PF3D7_1436300 (Translocon component PTEX150), Plasmodium falciparum

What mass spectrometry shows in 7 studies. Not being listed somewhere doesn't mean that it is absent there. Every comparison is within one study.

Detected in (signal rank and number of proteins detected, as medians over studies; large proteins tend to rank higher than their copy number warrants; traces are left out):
• gametocytes; rank 150 of 4300 (1 study)
• cultured cells; rank 250 of 3800 (2 studies, 140 to 360)
• asexual blood stage (Plasmodium falciparum with Homo sapiens); rank 470 of 5900 (1 study)
• cultured cells (Plasmodium falciparum with Homo sapiens); rank 400 of 2500 (1 study)
• stage V gametocytes; rank 1100 of 2300 (1 study)

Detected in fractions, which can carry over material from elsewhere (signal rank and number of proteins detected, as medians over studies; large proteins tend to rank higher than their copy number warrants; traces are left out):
• gametocytes, 25-35% sucrose fraction; rank 430 of 1600 (1 study)

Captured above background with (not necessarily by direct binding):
• anti-FLAG pull-downs from stage V gametocytes of Plasmodium falciparum NF54/iGP2; Pfs230-FLAG pull-down vs wild-type (untagged) pull-down: 3.2x (n=3)